# Serum metabolites in mice after four weeks of 10% carbon tetrachloride

Mice were dosed intraperitoneally with 10% carbon tetrachloride (CCl4) in olive oil, 10 mL/kg, three times a week for four weeks, and controls got olive oil alone. Serum was drawn 24 hours after the last injection. CCl4 is metabolized in the liver to a reactive radical that causes hepatocyte necrosis, so repeated high doses produce sustained injury and fibrosis.

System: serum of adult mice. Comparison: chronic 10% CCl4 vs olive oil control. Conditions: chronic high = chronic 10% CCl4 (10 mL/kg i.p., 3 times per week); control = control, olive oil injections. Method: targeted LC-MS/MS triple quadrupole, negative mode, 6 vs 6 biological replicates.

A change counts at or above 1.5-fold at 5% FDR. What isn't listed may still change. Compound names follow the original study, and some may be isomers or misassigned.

Of 23 compounds tested, 8 were higher and 3 lower in “chronic high” than in “control”.

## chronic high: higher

| Molecule | Fold | q |
| --- | --- | --- |
| p-Coumaric acid | 6.7× | 1e-05 |
| 2-Oxoglutaric acid | 3.6× | 1e-05 |
| Taurochenodeoxycholic acid | 2.5× | 0.007 |
| Taurodeoxycholic acid | 2.4× | 0.009 |
| Allantoin | 2× | 0.0003 |
| Fructose | 2× | 7e-05 |
| Malic acid | 1.9× | 0.02 |
| Glucose | 1.6× | 0.002 |

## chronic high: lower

| Metabolite | Fold | q |
| --- | --- | --- |
| Docosahexaenoic acid | 2× | 0.0009 |
| 3-Hydroxyphenylpropionic acid | 1.8× | 0.002 |
| Indoxyl sulfate | 1.7× | 0.01 |

The TCA-cycle intermediates 2-oxoglutarate and malate rise together with glucose and fructose, while docosahexaenoic acid and the microbial metabolite indoxyl sulfate fall. Taurochenodeoxycholic and taurodeoxycholic acid are isomers with near-identical values and may be a single unresolved signal.